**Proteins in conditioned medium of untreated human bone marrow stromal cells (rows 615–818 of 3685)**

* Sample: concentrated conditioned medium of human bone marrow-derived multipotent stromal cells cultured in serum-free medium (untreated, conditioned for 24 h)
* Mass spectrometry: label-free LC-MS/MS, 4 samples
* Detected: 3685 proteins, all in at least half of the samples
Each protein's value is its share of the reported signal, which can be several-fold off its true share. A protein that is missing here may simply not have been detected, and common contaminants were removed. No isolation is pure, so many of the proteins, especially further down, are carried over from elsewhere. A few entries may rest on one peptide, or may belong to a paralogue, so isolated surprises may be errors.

gene,amount (%),usual location
TNFAIP6,0.02,secreted
SUMF2,0.02,endoplasmic reticulum
BLVRB,0.02,cytoplasm
ITGAV,0.02,cell membrane and cell junction
FST,0.02,secreted and nucleus
VEGFC,0.02,secreted
CTNND1,0.02,cell junction and adherens junction
RPL35,0.02,cytoplasm
FUCA1,0.02,lysosome
ARCN1,0.02,cytoplasm and Golgi
SNRPD1,0.02,cytoplasm and cytosol
GOT1,0.02,cytoplasm
YBX3/YBX1/YBX2,0.02,cytoplasm and nucleus
RPL3,0.02,nucleus and nucleolus
CLN5,0.02,lysosome and membrane
NRDC,0.02,mitochondrion and cell projection
HMGA1,0.02,nucleus and chromosome
SCRN1,0.02,cytoplasm
PKLR,0.02,
PLD3,0.02,endoplasmic reticulum and lysosome
RAB7A,0.02,cytoplasmic vesicle and phagosome membrane
FAH,0.02,
AP1B1/AP2B1,0.02,Golgi and cytoplasmic vesicle
DYNC1H1,0.02,cytoplasm and cytoskeleton
HDGF,0.02,nucleus and cytoplasm
LRRK1,0.02,cytoplasm and cell membrane
RPL17,0.02,cytoplasm
S100A16,0.019,nucleus and nucleolus
ALDH1A3/ALDH1B1,0.019,cytoplasm
PPP3CC/PPP3CA/PPP3CB,0.019,mitochondrion
GLOD4,0.019,mitochondrion
PPA1,0.019,cytoplasm
TGFB1,0.019,secreted and extracellular space
AKR1E2,0.019,cytoplasm
EXT2,0.019,Golgi and endoplasmic reticulum
AGRN,0.019,secreted and extracellular space
LTBP3,0.019,secreted and extracellular space
CAPN1,0.019,cytoplasm and cell membrane
ASAH1,0.019,lysosome and secreted
APLP2,0.019,cell membrane and nucleus
RPL36,0.019,cytoplasm and cytosol
H3C15/H3-3A/H3C1/…,0.019,nucleus and chromosome
PCMT1,0.019,cytoplasm and cytosol
ATP6V1B2,0.019,apical cell membrane and melanosome
PSME3,0.019,nucleus and cytoplasm
LSM3,0.019,nucleus
SDC1,0.019,membrane and secreted
CORO1B,0.019,cytoplasm and cytoskeleton
APEX1,0.019,nucleus and nucleolus
NAGK,0.019,
COLGALT1,0.019,endoplasmic reticulum
CXCL12,0.019,secreted
PTPA,0.019,cytoplasm and nucleus
COPB2,0.019,cytoplasm and cytosol
GYG1,0.019,cytoplasm and nucleus
ADH5,0.019,cytoplasm
DBN1,0.019,cytoplasm and cell projection
CFL2,0.018,nucleus and cytoplasm
RPL10/RPL10L,0.018,cytoplasm
VPS35,0.018,cytoplasm and membrane
HMCN1,0.018,secreted and extracellular space
HSPA2,0.018,cytoplasm and cytoskeleton
NSFL1C,0.018,nucleus and Golgi
RPS10/RPS10P5,0.018,cytoplasm and nucleus
DCTD,0.018,
UGGT1,0.018,endoplasmic reticulum
GOLM1,0.018,Golgi
GLRX,0.018,cytoplasm
AFM,0.018,secreted
PFDN2,0.018,nucleus and cytoplasm
DBI,0.018,endoplasmic reticulum and Golgi
EDF1,0.018,cytoplasm and nucleus
UGDH,0.018,
RAB11B/RAB11A,0.018,recycling endosome membrane and cytoplasmic vesicle
CAVIN1,0.018,membrane and caveola
SEC22B,0.018,endoplasmic reticulum and Golgi
MAN1A1,0.018,Golgi
RPL34,0.018,cytoplasm and cytosol
XYLT1,0.018,Golgi and secreted
UFM1,0.018,nucleus and cytoplasm
VEGFA,0.018,cytoplasm and nucleus
SYNCRIP,0.018,cytoplasm and microsome
PAICS,0.018,
HNRNPA3,0.018,nucleus
RANBP1,0.018,
CAT,0.018,peroxisome
SFRP1,0.018,secreted
COPE,0.018,cytoplasm and Golgi
S100A10,0.018,
LIMA1,0.018,cytoplasm and cell junction
COPA,0.018,cytoplasm and Golgi
ADAMTSL1,0.018,secreted and extracellular space
ARHGAP1,0.018,cytoplasm
ACAA2,0.017,mitochondrion
AK2,0.017,mitochondrion
MGAT1,0.017,Golgi and cytoplasm
FAP,0.017,cell surface and cell membrane
RRBP1,0.017,endoplasmic reticulum
AP2S1,0.017,cell membrane and membrane
STRAP,0.017,cytoplasm and nucleus
NAXE,0.017,mitochondrion and secreted
PVR,0.017,cell membrane and secreted
CD151,0.017,cell membrane
OAF,0.017,
SEPTIN2,0.017,cytoplasm and cytoskeleton
VAPA,0.017,endoplasmic reticulum and cell membrane
NUCKS1,0.017,nucleus and chromosome
SNRPE,0.017,cytoplasm and cytosol
TSN,0.017,cytoplasm and nucleus
COPB1,0.017,cytoplasm and Golgi
WARS1,0.017,cytoplasm
RPS19,0.017,cytoplasm and nucleus
SSC5D,0.017,secreted and cytoplasm
AK1,0.017,cytoplasm
CDV3,0.017,cytoplasm
SNX3,0.017,early endosome and cytoplasmic vesicle
AP1G1,0.017,Golgi and cytoplasmic vesicle
GFUS,0.017,
ADSS2,0.017,cytoplasm and mitochondrion
HSPH1,0.017,cytoplasm
GALNT10,0.017,Golgi
GNPDA2/GNPDA1,0.017,cytoplasm
CD59,0.017,cell membrane and secreted
KARS1,0.017,cytoplasm and cytosol
PGM2,0.017,cytoplasm and cytosol
PROS1,0.017,secreted
ASL,0.017,
TPD52L2,0.017,
AKAP12,0.017,cytoplasm and cell cortex
CDC37,0.017,cytoplasm
EIF3B,0.016,cytoplasm and stress granule
ETF1,0.016,cytoplasm
COPG1,0.016,cytoplasm and Golgi
SELENBP1,0.016,nucleus and cytoplasm
LRRC59,0.016,microsome membrane and endoplasmic reticulum
PGM1,0.016,cytoplasm
UBE2K,0.016,cytoplasm
LOXL1,0.016,secreted and extracellular space
SEC31A,0.016,cytoplasm and cytoplasmic vesicle
CASP3,0.016,cytoplasm
MAT2A,0.016,
POFUT2,0.016,endoplasmic reticulum and Golgi
HNRNPDL,0.016,nucleus and cytoplasm
SCUBE3,0.016,secreted and cell surface
DDAH2,0.016,cytoplasm and mitochondrion
DNAJC3,0.016,endoplasmic reticulum
RAB5B/RAB5A/RAB5C,0.016,cell membrane and early endosome membrane
CCT7,0.016,cytoplasm
ATP6V1A,0.016,cytoplasm and cytosol
RBM3,0.016,nucleus and cytoplasm
NUDC,0.016,cytoplasm and cytoskeleton
COL14A1,0.016,secreted and extracellular space
NARS1,0.016,cytoplasm
ST13/ST13P5,0.016,cytoplasm
HEBP2,0.016,cytoplasm and mitochondrion
PAFAH1B1,0.016,cytoplasm and cytoskeleton
PTGR1,0.016,cytoplasm
NEO1,0.016,cell membrane
CNN3,0.016,
HLA-C,0.016,cell membrane and endoplasmic reticulum
CANX,0.016,endoplasmic reticulum and mitochondrion
BAG3,0.016,nucleus and cytoplasm
HMGB1P1/HMGB2/HMGB1,0.016,nucleus and chromosome
CDC42,0.016,cell membrane and cytoplasm
RBMX/RBMXL1,0.016,nucleus
MTAP,0.015,cytoplasm and nucleus
GLUD2/GLUD1,0.015,mitochondrion
RPL11,0.015,nucleus and nucleolus
EIF3A,0.015,cytoplasm
ANGPT1,0.015,secreted
CAND1,0.015,cytoplasm and nucleus
NAGLU,0.015,lysosome
MAP1A,0.015,cytoplasm and cytoskeleton
GLA,0.015,lysosome
RNPEP,0.015,secreted
ENO2,0.015,cytoplasm and cell membrane
PCBP1,0.015,nucleus and cytoplasm
STC1,0.015,secreted
PLTP,0.015,secreted and nucleus
TXNDC12,0.015,endoplasmic reticulum
PPP2CB/PPP2CA,0.015,cytoplasm and nucleus
XPNPEP1,0.015,cytoplasm and cytosol
RHOA/RHOB/RHOC,0.015,cell membrane and cytoplasm
PDCD6IP,0.015,cytoplasm and cytosol
PSMD3,0.015,
RO60,0.015,cytoplasm
B3GAT3,0.015,Golgi
FAU,0.015,cytoplasm and nucleus
PSMC6,0.015,cytoplasm and nucleus
PREP,0.015,cytoplasm
DDAH1,0.015,
PFKP,0.015,cytoplasm
PSMD12,0.015,
MAN2A1,0.015,Golgi
GASK1B,0.015,Golgi
SMPD1,0.015,lysosome and lipid droplet
MESD,0.015,endoplasmic reticulum
GMFB,0.015,
SRSF7,0.015,nucleus and cytoplasm
ME1,0.014,cytoplasm
GPC6,0.014,cell membrane and secreted
MAPK3/MAPK4/MAPK1/…,0.014,cytoplasm and nucleus
EZR,0.014,apical cell membrane and cell projection
ESM1,0.014,secreted